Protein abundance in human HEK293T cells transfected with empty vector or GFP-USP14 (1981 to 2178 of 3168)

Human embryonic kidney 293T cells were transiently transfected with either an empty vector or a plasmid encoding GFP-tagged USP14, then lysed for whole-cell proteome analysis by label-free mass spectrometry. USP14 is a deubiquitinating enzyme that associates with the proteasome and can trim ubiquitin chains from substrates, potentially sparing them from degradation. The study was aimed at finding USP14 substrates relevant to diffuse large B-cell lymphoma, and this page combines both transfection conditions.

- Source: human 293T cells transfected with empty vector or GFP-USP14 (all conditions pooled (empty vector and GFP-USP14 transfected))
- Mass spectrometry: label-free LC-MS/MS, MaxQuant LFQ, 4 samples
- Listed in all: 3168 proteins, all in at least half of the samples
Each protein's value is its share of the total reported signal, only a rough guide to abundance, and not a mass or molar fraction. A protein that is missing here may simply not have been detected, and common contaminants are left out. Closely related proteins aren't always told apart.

SDF2L1 (Stromal cell-derived factor 2-like protein 1) [Q9HCN8]: 41 ppm; CSNK1E/CSNK1D (Casein kinase I isoform epsilon) [P49674]: 41 ppm; ABI1 (Abl interactor 1) [Q8IZP0]: 41 ppm; COA4 (Cytochrome c oxidase assembly factor 4 homolog, mitochondrial) [Q9NYJ1]: 41 ppm; NDUFS7 (NADH dehydrogenase [ubiquinone] iron-sulfur protein 7, mitochondrial) [O75251]: 41 ppm; NECTIN2 (Nectin-2) [Q92692]: 41 ppm, found in 3 of 4; ALDH16A1 (Aldehyde dehydrogenase family 16 member A1) [Q8IZ83]: 41 ppm; PRCP (Lysosomal Pro-X carboxypeptidase) [P42785]: 41 ppm.
MRPL50 (Large ribosomal subunit protein mL50) [Q8N5N7]: 41 ppm; PDHX (Pyruvate dehydrogenase protein X component, mitochondrial) [O00330]: 40 ppm; UBL5 (Ubiquitin-like protein 5) [Q9BZL1]: 40 ppm; NRAS (GTPase NRas) [P01111]: 40 ppm; EED (Polycomb protein EED) [O75530]: 40 ppm; UBL4A (Ubiquitin-like protein 4A) [P11441]: 40 ppm, found in 3 of 4; ANXA4 (Annexin A4) [P09525]: 40 ppm; MRPS6 (Small ribosomal subunit protein bS6m) [P82932]: 40 ppm.
CADM1 (Cell adhesion molecule 1) [Q9BY67]: 40 ppm; NFU1 (NFU1 iron-sulfur cluster scaffold homolog, mitochondrial) [Q9UMS0]: 40 ppm; GBF1 (Golgi-specific brefeldin A-resistance guanine nucleotide exchange factor 1) [Q92538]: 40 ppm; DRAP1 (Dr1-associated corepressor) [Q14919]: 40 ppm; MRPL48 (Large ribosomal subunit protein mL48) [Q96GC5]: 40 ppm; NDUFB1 (NADH dehydrogenase [ubiquinone] 1 beta subcomplex subunit 1) [O75438]: 40 ppm; QRICH1 (Transcriptional regulator QRICH1) [Q2TAL8]: 40 ppm; RRAGC/RRAGD (Ras-related GTP-binding protein C) [Q9HB90]: 40 ppm.
MRPL1 (Large ribosomal subunit protein uL1m) [Q9BYD6]: 40 ppm; HMOX1 (Heme oxygenase 1) [P09601]: 40 ppm, found in 3 of 4; CMTR1 (Cap-specific mRNA (nucleoside-2'-O-)-methyltransferase 1) [Q8N1G2]: 40 ppm, found in 3 of 4; TRIAP1 (TP53-regulated inhibitor of apoptosis 1) [O43715]: 40 ppm; CHMP5 (Charged multivesicular body protein 5) [Q9NZZ3]: 40 ppm; NLE1 (Notchless protein homolog 1) [Q9NVX2]: 40 ppm; MRPL38 (Large ribosomal subunit protein mL38) [Q96DV4]: 40 ppm; YTHDC2 (3'-5' RNA helicase YTHDC2) [Q9H6S0]: 40 ppm, found in 3 of 4.
CORO1B (Coronin-1B) [Q9BR76]: 40 ppm; PI4K2A (Phosphatidylinositol 4-kinase type 2-alpha) [Q9BTU6]: 39 ppm, found in 3 of 4; RPIA (Ribose-5-phosphate isomerase) [P49247]: 39 ppm; KRI1 (Protein KRI1 homolog) [Q8N9T8]: 39 ppm; NCAPG2 (Condensin-2 complex subunit G2) [Q86XI2]: 39 ppm; RRP7A (Ribosomal RNA-processing protein 7 homolog A) [Q9Y3A4]: 39 ppm; CBX1 (Chromobox protein homolog 1) [P83916]: 39 ppm; S100A10 (Protein S100-A10) [P60903]: 39 ppm.
COA6 (Cytochrome c oxidase assembly factor 6 homolog) [Q5JTJ3]: 39 ppm; HP1BP3 (Heterochromatin protein 1-binding protein 3) [Q5SSJ5]: 39 ppm; PLOD2 (Procollagen-lysine,2-oxoglutarate 5-dioxygenase 2) [O00469]: 39 ppm; HACL1 (2-hydroxyacyl-CoA lyase 1) [Q9UJ83]: 39 ppm; ZPR1 (Zinc finger protein ZPR1) [O75312]: 39 ppm; NUP37 (Nucleoporin Nup37) [Q8NFH4]: 39 ppm; PAK1IP1 (p21-activated protein kinase-interacting protein 1) [Q9NWT1]: 39 ppm; EMC8 (ER membrane protein complex subunit 8) [O43402]: 39 ppm.
GPT2 (Alanine aminotransferase 2) [Q8TD30]: 39 ppm; TRRAP (Transformation/transcription domain-associated protein) [Q9Y4A5]: 39 ppm; ADD1 (Alpha-adducin) [P35611]: 39 ppm; OGA (Protein O-GlcNAcase) [O60502]: 39 ppm; SMNDC1 (Survival of motor neuron-related-splicing factor 30) [O75940]: 38 ppm; DSP (Desmoplakin) [P15924]: 38 ppm; WDR5 (WD repeat-containing protein 5) [P61964]: 38 ppm; CNNM3 (Metal transporter CNNM3) [Q8NE01]: 38 ppm, found in 3 of 4.
RAB18 (Ras-related protein Rab-18) [Q9NP72]: 38 ppm; SERPINB6 (Serpin B6) [P35237]: 38 ppm; CXADR (Coxsackievirus and adenovirus receptor) [P78310]: 38 ppm; SLK (STE20-like serine/threonine-protein kinase) [Q9H2G2]: 38 ppm; DHX38 (Pre-mRNA-splicing factor ATP-dependent RNA helicase PRP16) [Q92620]: 38 ppm; MOB4 (MOB-like protein phocein) [Q9Y3A3]: 38 ppm; ZC3H18 (Zinc finger CCCH domain-containing protein 18) [Q86VM9]: 38 ppm; PHPT1 (14 kDa phosphohistidine phosphatase) [Q9NRX4]: 38 ppm.
RBM42 (RNA-binding protein 42) [Q9BTD8]: 38 ppm; HAX1 (HCLS1-associated protein X-1) [O00165]: 38 ppm; NDUFB9 (NADH dehydrogenase [ubiquinone] 1 beta subcomplex subunit 9) [Q9Y6M9]: 38 ppm; TPBG (Trophoblast glycoprotein) [Q13641]: 38 ppm, found in 3 of 4; OGT (UDP-N-acetylglucosamine--peptide N-acetylglucosaminyltransferase 110 kDa subunit) [O15294]: 38 ppm; COA7 (Cytochrome c oxidase assembly factor 7) [Q96BR5]: 38 ppm; PAPOLA (Poly(A) polymerase alpha) [P51003]: 38 ppm; FTH1 (Ferritin heavy chain) [P02794]: 38 ppm.
VPS28 (Vacuolar protein sorting-associated protein 28 homolog) [Q9UK41]: 38 ppm; ARPC5L (Actin-related protein 2/3 complex subunit 5-like protein) [Q9BPX5]: 38 ppm; COA3 (Cytochrome c oxidase assembly factor 3 homolog, mitochondrial) [Q9Y2R0]: 38 ppm; MRPL19 (Large ribosomal subunit protein bL19m) [P49406]: 38 ppm; RBBP5 (Retinoblastoma-binding protein 5) [Q15291]: 38 ppm; LIG1 (DNA ligase 1) [P18858]: 38 ppm; CD2AP (CD2-associated protein) [Q9Y5K6]: 38 ppm; SLC39A14 (Metal cation symporter ZIP14) [Q15043]: 38 ppm.
PREPL (Prolyl endopeptidase-like) [Q4J6C6]: 38 ppm, found in 3 of 4; OXSR1 (Serine/threonine-protein kinase OSR1) [O95747]: 38 ppm; ARL6IP1 (ADP-ribosylation factor-like protein 6-interacting protein 1) [Q15041]: 38 ppm, found in 2 of 4; TJP1 (Tight junction protein 1) [Q07157]: 38 ppm; BZW2 (eIF5-mimic protein 1) [Q9Y6E2]: 38 ppm, found in 3 of 4; VPS4A (Vacuolar protein sorting-associated protein 4A) [Q9UN37]: 38 ppm; LUC7L (Putative RNA-binding protein Luc7-like 1) [Q9NQ29]: 38 ppm; ADISSP (Adipose-secreted signaling protein) [Q9GZN8]: 37 ppm, found in 3 of 4.
UBE2C (Ubiquitin-conjugating enzyme E2 C) [O00762]: 37 ppm; UBE2S (Ubiquitin-conjugating enzyme E2 S) [Q16763]: 37 ppm; UBXN7 (UBX domain-containing protein 7) [O94888]: 37 ppm; RAP1A (Ras-related protein Rap-1A) [P62834]: 37 ppm; EIF4EBP1 (Eukaryotic translation initiation factor 4E-binding protein 1) [Q13541]: 37 ppm; LYRM7 (Complex III assembly factor LYRM7) [Q5U5X0]: 37 ppm; MRPL9 (Large ribosomal subunit protein bL9m) [Q9BYD2]: 37 ppm; ATP5MK (ATP synthase F(0) complex subunit k, mitochondrial) [Q96IX5]: 37 ppm.
ELMOD2 (ELMO domain-containing protein 2) [Q8IZ81]: 37 ppm, found in 3 of 4; HSDL2 (Hydroxysteroid dehydrogenase-like protein 2) [Q6YN16]: 37 ppm; NSA2 (Ribosome biogenesis protein NSA2 homolog) [O95478]: 37 ppm; GID8 (Glucose-induced degradation protein 8 homolog) [Q9NWU2]: 37 ppm; ZNF638 (Zinc finger protein 638) [Q14966]: 37 ppm; HMGA1 (High mobility group protein HMG-I/HMG-Y) [P17096]: 37 ppm; UBR5 (E3 ubiquitin-protein ligase UBR5) [O95071]: 37 ppm; SEPTIN8 (Septin-8) [Q92599]: 37 ppm.
CKAP2 (Cytoskeleton-associated protein 2) [Q8WWK9]: 37 ppm, found in 3 of 4; GINS3 (DNA replication complex GINS protein PSF3) [Q9BRX5]: 37 ppm; NDUFB8 (NADH dehydrogenase [ubiquinone] 1 beta subcomplex subunit 8, mitochondrial) [O95169]: 37 ppm; GMPR2 (GMP reductase 2) [Q9P2T1]: 37 ppm; PPP1R10 (Serine/threonine-protein phosphatase 1 regulatory subunit 10) [Q96QC0]: 37 ppm; TTC4 (Tetratricopeptide repeat protein 4) [O95801]: 37 ppm; LARP7 (La-related protein 7) [Q4G0J3]: 37 ppm; GBE1 (1,4-alpha-glucan-branching enzyme) [Q04446]: 37 ppm.
CMSS1 (Protein CMSS1) [Q9BQ75]: 37 ppm; RBM17 (Splicing factor 45) [Q96I25]: 37 ppm; CCNB1 (G2/mitotic-specific cyclin-B1) [P14635]: 37 ppm; MFGE8 (Lactadherin) [Q08431]: 37 ppm; MAVS (Mitochondrial antiviral-signaling protein) [Q7Z434]: 37 ppm; POLR2H (DNA-directed RNA polymerases I, II, and III subunit RPABC3) [P52434]: 37 ppm; HSPB1 (Heat shock protein beta-1) [P04792]: 37 ppm; COL1A1 (Collagen alpha-1(I) chain) [P02452]: 36 ppm, found in 2 of 4.
NDRG1 (Protein NDRG1) [Q92597]: 36 ppm; CWC15 (Spliceosome-associated protein CWC15 homolog) [Q9P013]: 36 ppm, found in 3 of 4; RRAS2/RRAS (Ras-related protein R-Ras2) [P62070]: 36 ppm; FKBP5 (Peptidyl-prolyl cis-trans isomerase FKBP5) [Q13451]: 36 ppm; ARFIP1 (Arfaptin-1) [P53367]: 36 ppm; ATAD1 (Outer mitochondrial transmembrane helix translocase) [Q8NBU5]: 36 ppm; PC (Pyruvate carboxylase, mitochondrial) [P11498]: 36 ppm; MRPS16 (Small ribosomal subunit protein bS16m) [Q9Y3D3]: 36 ppm.
HAGH (Hydroxyacylglutathione hydrolase, mitochondrial) [Q16775]: 36 ppm; MYO1D (Unconventional myosin-Id) [O94832]: 36 ppm; RPP40 (Ribonuclease P protein subunit p40) [O75818]: 36 ppm; LSR (Lipolysis-stimulated lipoprotein receptor) [Q86X29]: 36 ppm; CTBP2 (C-terminal-binding protein 2) [P56545]: 36 ppm; EXOSC8 (Exosome complex component RRP43) [Q96B26]: 36 ppm; EIF2B2 (Translation initiation factor eIF2B subunit beta) [P49770]: 36 ppm; CD2BP2 (CD2 antigen cytoplasmic tail-binding protein 2) [O95400]: 36 ppm.
NOTCH2 (Neurogenic locus notch homolog protein 2) [Q04721]: 36 ppm; TOMM34 (Mitochondrial import receptor subunit TOM34) [Q15785]: 36 ppm; MACROD1 (ADP-ribose glycohydrolase MACROD1) [Q9BQ69]: 36 ppm; NOP16 (Nucleolar protein 16) [Q9Y3C1]: 36 ppm, found in 3 of 4; GIPC1 (PDZ domain-containing protein GIPC1) [O14908]: 36 ppm; NUBP2 (Cytosolic Fe-S cluster assembly factor NUBP2) [Q9Y5Y2]: 36 ppm; THUMPD3 (tRNA (guanine(6)-N(2))-methyltransferase THUMP3) [Q9BV44]: 36 ppm; BAZ1A (Bromodomain adjacent to zinc finger domain protein 1A) [Q9NRL2]: 36 ppm.
TBC1D13 (TBC1 domain family member 13) [Q9NVG8]: 36 ppm; GTF3C3 (General transcription factor 3C polypeptide 3) [Q9Y5Q9]: 36 ppm, found in 3 of 4; ASS1 (Argininosuccinate synthase) [P00966]: 36 ppm; CSRP2 (Cysteine and glycine-rich protein 2) [Q16527]: 35 ppm; TRMT6 (tRNA (adenine(58)-N(1))-methyltransferase non-catalytic subunit TRM6) [Q9UJA5]: 35 ppm; MAX (Protein max) [P61244]: 35 ppm, found in 3 of 4; MRPS30 (Large ribosomal subunit protein mL65) [Q9NP92]: 35 ppm; GNL2 (Nucleolar GTP-binding protein 2) [Q13823]: 35 ppm, found in 3 of 4.
PALS2 (Protein PALS2) [Q9NZW5]: 35 ppm; GTF2F1 (General transcription factor IIF subunit 1) [P35269]: 35 ppm; LIG3 (DNA ligase 3) [P49916]: 35 ppm; SLC2A1 (Solute carrier family 2, facilitated glucose transporter member 1) [P11166]: 35 ppm; DHX29 (ATP-dependent RNA helicase DHX29) [Q7Z478]: 35 ppm; QTRT2 (Queuine tRNA-ribosyltransferase accessory subunit 2) [Q9H974]: 35 ppm; EIF4E2 (Eukaryotic translation initiation factor 4E type 2) [O60573]: 35 ppm; RNF20 (E3 ubiquitin-protein ligase BRE1A) [Q5VTR2]: 35 ppm.
ZC3HC1 (Zinc finger C3HC-type protein 1) [Q86WB0]: 35 ppm; NDUFC2/NDUFC2-KCTD14 (NADH dehydrogenase [ubiquinone] 1 subunit C2) [O95298]: 35 ppm; POLR2G (DNA-directed RNA polymerase II subunit RPB7) [P62487]: 34 ppm; RAB4A (Ras-related protein Rab-4A) [P20338]: 34 ppm; PLOD3 (Multifunctional procollagen lysine hydroxylase and glycosyltransferase LH3) [O60568]: 34 ppm; GABARAP/GABARAPL1 (Gamma-aminobutyric acid receptor-associated protein) [O95166]: 34 ppm, found in 3 of 4; UTP6 (U3 small nucleolar RNA-associated protein 6 homolog) [Q9NYH9]: 34 ppm; CHD1 (Chromodomain-helicase-DNA-binding protein 1) [O14646]: 34 ppm.
CDK5RAP3 (CDK5 regulatory subunit-associated protein 3) [Q96JB5]: 34 ppm; CDC27 (Cell division cycle protein 27 homolog) [P30260]: 34 ppm; GOSR1 (Golgi SNAP receptor complex member 1) [O95249]: 34 ppm; RBM34 (RNA-binding protein 34) [P42696]: 34 ppm; ATPAF1 (ATP synthase mitochondrial F1 complex assembly factor 1) [Q5TC12]: 34 ppm, found in 3 of 4; PRPSAP1 (Phosphoribosyl pyrophosphate synthase-associated protein 1) [Q14558]: 34 ppm; WDHD1 (WD repeat and HMG-box DNA-binding protein 1) [O75717]: 34 ppm; PM20D2 (Xaa-Arg dipeptidase) [Q8IYS1]: 34 ppm.
SCML2 (Sex comb on midleg-like protein 2) [Q9UQR0]: 34 ppm; MYO1B (Unconventional myosin-Ib) [O43795]: 34 ppm, found in 3 of 4; ANKRD17 (Ankyrin repeat domain-containing protein 17) [O75179]: 34 ppm; POLA2 (DNA polymerase alpha subunit B) [Q14181]: 34 ppm; SCRIB (Protein scribble homolog) [Q14160]: 34 ppm; MGST1 (Microsomal glutathione S-transferase 1) [P10620]: 34 ppm; PPP3CA/PPP3CB (Protein phosphatase 3 catalytic subunit alpha) [Q08209]: 34 ppm; LRPAP1 (Alpha-2-macroglobulin receptor-associated protein) [P30533]: 34 ppm.
XRCC1 (DNA repair protein XRCC1) [P18887]: 34 ppm; ATP6V1C1 (V-type proton ATPase subunit C 1) [P21283]: 34 ppm, found in 3 of 4; MMTAG2 (Multiple myeloma tumor-associated protein 2) [Q9BU76]: 33 ppm, found in 3 of 4; NELFB (Negative elongation factor B) [Q8WX92]: 33 ppm; SMARCAD1 (SWI/SNF-related matrix-associated actin-dependent regulator of chromatin subfamily A containing DEAD/H box 1) [Q9H4L7]: 33 ppm; PPFIA1 (Liprin-alpha-1) [Q13136]: 33 ppm; NDUFAF3 (NADH dehydrogenase [ubiquinone] 1 alpha subcomplex assembly factor 3) [Q9BU61]: 33 ppm; ACAA1 (3-ketoacyl-CoA thiolase, peroxisomal) [P09110]: 33 ppm.
DNAJC2 (DnaJ homolog subfamily C member 2) [Q99543]: 33 ppm; RBM27 (RNA-binding protein 27) [Q9P2N5]: 33 ppm; TPP1 (Tripeptidyl-peptidase 1) [O14773]: 33 ppm; ABCB7 (Iron-sulfur clusters transporter ABCB7, mitochondrial) [O75027]: 33 ppm; NUDCD1 (NudC domain-containing protein 1) [Q96RS6]: 33 ppm; SRSF4 (Serine/arginine-rich splicing factor 4) [Q08170]: 33 ppm.